== Zfr – Zinc finger RNA-binding protein, Rattus norvegicus ==

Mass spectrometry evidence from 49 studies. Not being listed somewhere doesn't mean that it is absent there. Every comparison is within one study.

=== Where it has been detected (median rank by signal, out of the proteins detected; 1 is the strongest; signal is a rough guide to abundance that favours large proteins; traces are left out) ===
R28 cells	#410 of 4200 (1 study)
heart primordium	#960 of 7200 (1 study)
primitive heart tube	#1000 of 7100 (1 study)
ependymal cells	#470 of 1100 (1 study)
INS-1 cells	#1000 of 5000 (1 study)
INS-1 832/13 cells	#1000 of 3200 (1 study)
spinal cord	#1500 of 6200 (3 studies, 460 to 2200)
cortical neurons	#1300 of 4700 (1 study)
lateral septum	#1300 of 3800 (1 study)
neurointermediate lobe of pituitary	#1800 of 7400 (2 studies, 1500 to 2200)
medial prefrontal cortex	#1500 of 4500 (1 study)
bone marrow mesenchymal stromal cells	#1900 of 7300 (1 study)
oligodendrocyte precursor cells	#1400 of 3400 (1 study)
medial amygdala	#1800 of 4500 (1 study)
nucleus accumbens	#2100 of 5900 (2 studies, 2000 to 2200)
thymus	#1700 of 3800 (1 study)
cardiomyocytes	#2000 of 4700 (2 studies, 1600 to 2400)
INS-1E cells	#2900 of 10000 (1 study)
testis	#2000 of 4200 (2 studies, 1900 to 2000)
spleen	#1700 of 2600 (1 study)
brain	#2100 of 3900 (3 studies, 1600 to 2200)
heart	#2700 of 6700 (1 study)
ovary	#1700 of 2400 (1 study)
astrocytes	#2100 of 3700 (1 study)
lung	#3100 of 7600 (2 studies, 2500 to 3600)
cerebellum molecular layer	#2500 of 5100 (1 study)
hippocampus	#2700 of 5600 (5 studies, 2300 to 5300)
frontal cortex	#2900 of 5800 (2 studies, 2700 to 3000)
NR8383 cells	#2900 of 6000 (1 study)
spermatids	#2500 of 4200 (1 study)
cultured neuronal cells	#3000 of 6300 (1 study)
spermatocytes	#2600 of 4300 (1 study)
Sertoli cells	#2700 of 4400 (1 study)
left atrium	#3200 of 5600 (1 study)
right atrium	#3200 of 5700 (1 study)
trigeminal ganglion	#3000 of 4800 (1 study)
cerebellar white matter	#3100 of 4900 (1 study)
liver	#3200 of 5200 (2 studies, 1700 to 4700)
right ventricle	#3300 of 5300 (1 study)
kidney	#3900 of 7300 (3 studies, 3200 to 4300)
left ventricle	#3400 of 5400 (1 study)
glomerulus	#4200 of 6200 (1 study)

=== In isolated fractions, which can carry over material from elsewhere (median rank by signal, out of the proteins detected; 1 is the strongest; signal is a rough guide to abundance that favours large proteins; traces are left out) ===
forebrain, nucleus	#140 of 850 (1 study)
INS-1E cells, nucleus	#1100 of 9300 (1 study)
INS-1E cells, membranes	#1800 of 9300 (1 study)
L6 myoblasts, membranes	#1800 of 6200 (1 study)

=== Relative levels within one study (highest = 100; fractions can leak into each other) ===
testis 100, lung 67, kidney 47
fractions of INS-1E cells: nucleus 100, membranes 37, whole 18, cytoplasm 2

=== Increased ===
primary cells from DMBA-induced mammary tumours of female Wistar rats, expanded in culture; 3D spheroid culture vs 2D monolayer culture: 1.9x (n=5)

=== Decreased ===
membrane-enriched fraction of rat L6 myoblast cell line differentiated into myotubes; 7-day myotubes vs undifferentiated myoblasts: 1.3x (n=3)

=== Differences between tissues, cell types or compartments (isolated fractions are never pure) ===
Rattus norvegicus INS-1E cells; cytoplasm vs total lysate: 9.2x lower (n=3)
Rattus norvegicus INS-1E cells; membrane fraction vs total lysate: 1.6x higher (n=3)
Rattus norvegicus INS-1E cells; nucleus vs total lysate: 5.2x higher (n=3)
Rattus norvegicus; testis vs kidney: 2.2x higher (n=4)